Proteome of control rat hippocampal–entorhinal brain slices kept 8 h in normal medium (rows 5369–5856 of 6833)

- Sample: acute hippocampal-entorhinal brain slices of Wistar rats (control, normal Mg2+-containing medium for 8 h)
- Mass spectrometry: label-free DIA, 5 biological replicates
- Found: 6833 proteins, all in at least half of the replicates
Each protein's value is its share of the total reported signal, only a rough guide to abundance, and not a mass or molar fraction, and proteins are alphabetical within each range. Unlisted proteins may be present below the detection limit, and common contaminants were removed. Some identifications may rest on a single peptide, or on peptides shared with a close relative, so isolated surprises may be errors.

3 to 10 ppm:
- Sorting nexin 11 (A0A0G2JZ37)
- Transmembrane protein with EGF-like and two follistatin-like domains 2 (A0A0G2JZU6)
- Ankyrin repeat and KH domain-containing 1 (A0A0G2K916)
- WD repeat and SOCS box-containing 2 (A0A8I5Y8A6)
- Testis-expressed 264 (A0A8I5Y9A0)
- Envelope glycoprotein (A0A8I5YBS8)
- CEBPZ opposite strand (A0A8I5ZNZ9)
- Protein GOLM2 (A0A8I5ZPQ9)
- Seizure-related 6 homolog (A0A8I5ZRZ3)
- Thrombospondin type 1 domain-containing 7B (A0A8I5ZSV0)
- Nectin cell adhesion molecule 3 (A0A8I5ZU75)
- Nicotinamide-nucleotide adenylyltransferase (A0A8I5ZV91)
- E3 ubiquitin-protein ligase KCMF1 (A0A8I5ZYS0)
- Cytochrome c oxidase assembly factor 5 (A0A8I6A3F1)
- Kinesin motor domain-containing protein (A0A8I6A456)
- Tensin 3 (A0A8I6A502)
- C-Maf-inducing protein (A0A8I6A9M1)
- RAB22A, member RAS oncogene family (A0A8I6AES5)
- Acyl-CoA dehydrogenase family, member 10 (A0A8I6AVL2)
- A0A8I6AVR1
- COX6C domain-containing protein (A0A8I6GIF3)
- Similar to RIKEN cDNA 1700025G04 gene (A0A8I6GKM1)
- RCG26229, isoform CRA_a (A2RRU2)
- RNA helicase aquarius (A3KNA0)
- Aaas
- Aamdc
- Aamp
- Abcg2
- Abcg4
- Abhd5
- Actl6a
- Acvr2a
- Adam17
- Adnp
- Akr1c15
- Akr1c9
- Akt2
- Alkbh5
- Anapc4
- Antkmt
- Ap1ar
- Arb2a
- Arc
- Arhgap17
- Armc9
- Arrb2
- Asb13
- Ascc3
- Asphd1
- Atg101
- Atg13
- Atg2a
- Atxn1
- Aup1
- Similar to solute carrier family 25, member 35, isoform CRA_a (B0BNI6)
- Ribonucloprotein (B1WC56)
- Ephrin B2 (B2B9A9)
- B9d2
- Bad
- Bag3
- Bbs7
- Bcar1
- Bccip
- Bicd1
- Bltp1
- Bltp3a
- Bod1
- Bod1l1
- Bri3
- Bud31
- Cables2
- Cacfd1
- Cacnb2
- Capn1
- Casp3
- Cav2
- Cavin2
- Cbln4
- Ccdc32
- Ccdc85a
- Ccdc85c
- Cd2ap
- Cd48
- Cdc26
- Cemip2
- Cers6
- Chga
- Chrm3
- Ciao2b
- Cic
- Clcn2
- Clcn7
- Cldn5
- Cnot3
- Cnot9
- Cobll1
- Cog1
- Col4a6
- Commd6
- Coq7
- Cox19
- Cpeb3
- Cpeb4
- Crlf3
- Crnkl1
- Csdc2
- Csmd1
- Csmd2
- Csnk1g2
- Csrp2
- Cwc15
- Cwc27
- Cwf19l1
- Cyb561d2
- Polyamine oxidase (D3Z8W0)
- GPRIN family member 3 (D3ZF21)
- Growth arrest-specific 2 like 1 (Predicted), isoform CRA_b (D3ZR69)
- Dapk1
- Dcaf6
- Ddx19a
- Dennd11
- Dennd5b
- Depdc5
- Deptor
- Dera
- Dgka
- Dglucy
- Dhrsx
- Dmap1
- Dohh
- Dpf1
- Dsp
- Dync2h1
- Dynlt1
- Ebag9
- Ecd
- Ecel1
- Eeig1
- Efhd1
- Eif1a
- Engase
- Ephx4
- Erlin1
- Esam
- Etnk1
- Exosc4
- Exosc6
- Exosc7
- F13a1
- RGD1310209 protein (F1MAB2)
- Fadd
- Fam163b
- Fam234a
- Fars2
- Fbxl4
- Fbxo45
- Fcsk
- Fgf13
- Fibcd1
- Flrt3
- Fth1
- Fut8
- N(alpha)-acetyltransferase 38, NatC auxiliary subunit (G3V785)
- Galns
- Garem1
- Gfpt1
- Glyctk
- Golga5
- Gosr1
- Gpam
- Gpat3
- Gpr26
- Gramd1a
- Gramd4
- Grid2
- Gstm4
- Gtf2a2
- Gtf2f2
- Guf1
- Gusb
- Hars2
- Hdac2
- Hddc3
- Hecw1
- Hgsnat
- Hlcs
- Hmg20a
- Hmgb2
- Htr1a
- Icmt
- Ift140
- Ift25
- Ighmbp2
- Igsf1
- Igsf11
- Igsf3
- Ik
- Il18rap
- Inppl1
- Irf2bpl
- Irs2
- Isg15
- Iws1
- Jcad
- Jph1
- Jph4
- Kbtbd2
- Kbtbd4
- Kcnc4
- Kcnd1
- Kcnh3
- Kcnq3
- Kcnq5
- Kctd10
- Kctd21
- Kiaa0319l
- Kif5a
- Klhdc4
- Kptn
- Krit1
- Kti12
- Lama2
- Lemd2
- Lemd3
- Leprot
- Lgi4
- Lias
- Limk1
- Lrrfip1
- Lrsam1
- Lsm1
- Ltn1
- Lurap1
- Protein phosphatase 1, regulatory subunit 3G (M0R4A0)
- Maea
- Man1a2
- Map2k5
- Map3k12
- Mapk8ip2
- Mdga1
- Meak7
- Mef2c
- Mefv
- Mettl26
- Mgst1
- Mindy2
- Mindy3
- Mkln1
- Mocs3
- Moxd1
- Mpped2
- Mrpl55
- Mrps2
- Mrps21
- Mt2
- Mtrf1
- Mycbp2
- Myl6bl1
- Mzt2b
- Naa11
- Naprt
- Ndfip2
- Ndufaf6
- Nelfa
- Nell2
- Neto1
- Nfyc
- Nhsl1
- Nkain3
- Nlk
- Nme7
- Noct
- Notch2
- Nr3c1
- Nrip2
- Ntmt1
- Ntsr2
- Nufip2
- Nup133
- Nup210
- Nup58
- Nup88
- Caspase 7, isoform CRA_c (O88550)
- Oprd1
- Ormdl3
- Overexpressed in colon carcinoma 1 protein homolog (P0CD96)
- Calcium/calmodulin-dependent protein kinase II gamma E-subunit (P70621)
- Pag1
- Palld
- Parva
- Pcdh8
- Pcdhgc3
- Pcsk1
- Pdcl3
- Pdlim1
- Pelp1
- Pex10
- Pex3
- Pex5
- Pgm5
- Phactr3
- Phax
- Phkg1
- Phldb1
- Phyhd1
- Pigu
- Pigx
- Pikfyve
- Pkp2
- Pla2g15
- Plcb3
- Plcxd2
- Plekha1
- Plekha2
- Plekhb2
- Plekhf2
- Plekhm2
- Plppr3
- Pofut1
- Pofut2
- Pogz
- Polb
- Polr2e
- Pomt2
- Ppat
- Ppil3
- Ppip5k1
- Ppip5k2
- Ppp1r14c
- Ppp1r37
- Ppp1r3f
- Ppp2r2b
- Prickle1
- Prp4k
- Prpf39
- Prpf40a
- Prpf40b
- Ptpn2
- Ptprk
- Ptprm
- Pycard
- FIG4 phosphoinositide 5-phosphatase (Q0Z843)
- 5E5 antigen (Q63003)
- Rab27a
- Rab7b
- Rad50
- Rae1
- Rasa2
- Rbbp5
- Rbck1
- Rbfa
- Rbm17
- Rbm22
- Rbm42
- Rbm4b
- Rbm6
- Retreg3
- Rffl
- Rgs3
- Rnf34
- Rpap1
- Rps6ka1
- Rtkn
- Rtn4rl1
- Samhd1
- Scaper
- Scly
- Sdc3
- Sec23b
- Selenos
- Sema4f
- Sema6d
- Septin10
- Sipa1l2
- Slc18a2
- Slc18a3
- Slc25a33
- Slc29a2
- Slc30a7
- Slc33a1
- Slc35b1
- Slc35f6
- Slc35g2
- Slc37a4
- Slc4a2
- Slc5a3
- Slc5a6
- Slc7a2
- Slc8a3
- Slco3a1
- Slit2
- Slitrk3
- Slitrk4
- Slitrk5
- Smarca5
- Smarcd1
- Smc1a
- Smc3
- Smpd4
- Snupn
- Snx14
- Snx32
- Snx9
- Sos2
- Specc1l
- Speg
- Spg21
- Sppl2b
- Spred3
- Sptlc1
- Sptlc2
- Srek1
- Ssh2
- Ssh3
- Ssu72
- Stim2
- Stmn4
- Stn1
- Strip2
- Stx18
- Stx5
- Supt5h
- Supt6h
- Syndig1
- Szrd1
- Tanc1
- Tbc1d12
- Tbc1d22a
- Tbc1d7
- Tbr1
- Tcof1
- Tdrp
- Tes
- Tgfbrap1
- Thnsl2
- Thoc5
- Timm10b
- Timp2
- Tle4
- Tmem120a
- Tmem165
- Tmem178a
- Tmem200c
- Tmem201
- Tmem223
- Tmem38b
- Tmem63c
- Tmtc3
- Tnk2
- Triap1
- Trim33
- Trmt1
- Trmt61a
- Trmu
- Tsc22d2
- Tspan15
- Ttc38
- Ttc39b
- Ttc5
- Ttyh2
- Ubap1
- Ube2b
- Ubxn2b
- Uck1
- Uck2
- Unc119b
- Unc5c
- Usp30
- Usp35
- Usp54
- Vars2
- Vma12
- Vwa5a
- Wdr5
- Wdr81
- Wipf1
- Wls
- Wwp2
- Xrcc4
- Xrcc5
- Yipf5
- Yipf6
- Ylpm1
- Ythdc2
- Zc3h14
- Zfp428
- Zfyve19
- Zfyve27